## Homo sapiens RBM20, RNA-binding protein 20

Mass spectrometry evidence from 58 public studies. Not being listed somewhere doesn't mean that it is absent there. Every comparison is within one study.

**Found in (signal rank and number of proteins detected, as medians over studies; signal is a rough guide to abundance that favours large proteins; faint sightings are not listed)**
• saliva | #530 of 1000 (1 study)
• D283 Med cells | #1700 of 9600 (1 study)
• decidua | #830 of 1900 (1 study)
• pancreas | #1700 of 6200 (1 study)
• iPSC-derived cardiomyocytes | #1800 of 4600 (4 studies, 1100 to 5500)
• cardiac organoids | #2300 of 5200 (2 studies, 2000 to 2600)
• right atrium | #2600 of 5200 (1 study)
• iPSC-derived cardioids | #2400 of 4600 (1 study)
• left ventricle | #3100 of 6200 (3 studies, 3100 to 3200)
• SK-N-BE(2) cells (Homo sapiens with Human alphaherpesvirus 3) | #3200 of 5600 (1 study)
• SH-SY5Y cells | #4400 of 8100 (6 studies, 3100 to 5600)
• NB1 cells | #4400 of 8300 (2 studies, 1900 to 7000)
• interventricular septum | #3600 of 5400 (1 study)
• SK-N-BE(2) cells | #4100 of 6600 (2 studies, 3100 to 5100)
• myocardium | #3900 of 6000 (1 study)
• iPSC-derived cardiac cells | #4200 of 6800 (1 study)
• KCNR cells | #4800 of 8700 (1 study)
• HEK293 cells | #5300 of 8200 (5 studies, 2500 to 5800)
• MEL202 R625G-DEG cells | #5300 of 7900 (1 study)
• HEK293 Flp-In cells | #5700 of 8400 (1 study)
• Flp-In T-REx 293 cells | #5600 of 8300 (1 study)

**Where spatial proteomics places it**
• nucleus | NCI-H727 cells, Flp-In 293 cells
• nuclear body | HEK293 cells

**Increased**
• doxycycline-induced EWSR1-FLI1 knockdown vs untreated [human EW-22 Ewing sarcoma cells with doxycycline-inducible EWSR1-FLI1 shRNA]: 1.7x (n=3)
• day 1 vs day 0 of neuronal differentiation [H9 human embryonic stem cells differentiating into induced neurons by NGN2 induction]: 1.4x (n=2)
• day 2 vs day 0 of neuronal differentiation [H9 human embryonic stem cells differentiating into induced neurons by NGN2 induction]: 2.6x (n=2)
• day 4 vs day 0 of neuronal differentiation [H9 human embryonic stem cells differentiating into induced neurons by NGN2 induction]: 3.8x (n=2)
• day 6 vs day 0 of neuronal differentiation [H9 human embryonic stem cells differentiating into induced neurons by NGN2 induction]: 4.5x (n=2); this study has 3 more such comparisons
• ALKAL2 with lorlatinib vs ALKAL2 alone, 24 h [human NB1 neuroblastoma cells]: 1.6x (n=2)
• day 8 vs day 0 of neuronal induction, 3D culture [human ReNcell neural stem cells differentiated into neurons]: 1.6x (n=2)
• day 18 vs day 0 of neuronal induction, 3D culture [human ReNcell neural stem cells differentiated into neurons]: 2.3x (n=2)
• differentiated vs undifferentiated, wild type [human SH-SY5Y neuroblastoma cells]: 3.2x (n=3)
• retinoic acid then retinoic acid plus TPA in 10% FBS for 6 days vs undifferentiated [human SH-SY5Y neuroblastoma cells]: 1.7x (n=3)
• retinoic acid then retinoic acid plus TPA in 3% FBS for 6 days vs undifferentiated [human SH-SY5Y neuroblastoma cells]: 1.8x (n=3)
• differentiation for 10 days vs undifferentiated, wild type [human SH-SY5Y neuroblastoma cells]: 6.3x (n=3)

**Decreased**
• MG132 vs DMSO in complete medium [human HEK293T cells]: 1.8x (n=4)
• MG132 vs DMSO in cysteine-free medium [human HEK293T cells]: 2x (n=4)
• day 3 of neuronal differentiation vs undifferentiated iPSCs [human KOLF2.1J iPSCs differentiated into neurons in culture]: 1.8x (n=5)

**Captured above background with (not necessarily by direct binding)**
• METTL3-BirA* (C-terminal) pull-down vs BirA* alone [streptavidin BioID pull-downs from human HEK293 T-REx Flp-In cells]: 3.4x (n=4)
• METTL3-BirA* (C-terminal) pull-down vs NLS-BirA* [streptavidin BioID pull-downs from human HEK293 T-REx Flp-In cells]: 2.6x (n=4)
• BirA-ADAR1 p110 vs BirA-GFP, both poly(I:C) treated [BioID proximity-labeling pull-downs from human Flp-In T-REx 293 cells]: quantified only in p110 poly(I:C) (n=3)
• BirA*-CoREST1 pull-down vs BirA*-NLS [streptavidin pull-downs from human HEK293T cells transiently expressing BirA* fusion proteins]: 2.3x (n=3)
• GFP-TRIB3 pull-down vs GFP alone [anti-GFP pull-downs from human HEK293T cells transiently expressing GFP-fusion proteins]: 8.5x (n=3)
• GFP-TRIB3 C-terminal deletion pull-down vs GFP alone [anti-GFP pull-downs from human HEK293T cells transiently expressing GFP-fusion proteins]: 8.6x (n=3)
• PSMA4-BirA* pull-down vs BirA* alone [streptavidin pull-downs from human HEK293T (Flp-In T-REx 293) cells with tetracycline-induced expression of the biotin ligase BirA*, grown with biotin]: 2.7x (n=4)
• ZNF746 miniTurbo pull-down (DMSO) vs NLS-miniTurbo control [streptavidin pull-downs of biotinylated proteins from human HEK293T cells expressing miniTurbo fusions]: quantified only in ZNF746 DMSO (n=3)
• NS5 BioID vs negative control [BioID proximity-labelled proteins from human T-REx HEK293 cells]: 9.8x (n=4)
• ZNF436-TurboID pull-down vs GFP control pull-down, both with biotin [streptavidin pull-downs from human embryonic stem cell-derived ventricular cardiomyocytes]: 5.4x (n=2)

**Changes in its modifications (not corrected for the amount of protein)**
• K434 acetylation (Q5T481): MS-275 (3 µM, 24 h) vs untreated [human HAP1 cells]: 1.8x higher (n=3)
• K434 acetylation (Q5T481): HDAC2 knockout with catalytically inactive HDAC2 vs wild type [human HAP1 cells]: 3.4x higher (n=3)
• K434 acetylation (Q5T481): HDAC3 knockout with catalytically inactive HDAC3 vs wild type [human HAP1 cells]: 6.6x higher (n=3)
• S1210 phosphorylation (Q5T481): LB-100 (4 µM, 12 h) vs untreated [human SW-480 colorectal adenocarcinoma cells]: quantified only in LB-100 (n=4)
• S32 phosphorylation (Q5T481): MRTX1257 (24 h) vs DMSO [human SW837 colorectal cancer cells]: 1.4x higher (n=4)
• S801 phosphorylation (Q5T481): advanced heart failure vs non-failing control [left ventricle myocardium of adult humans]: 1.7x lower (n=8)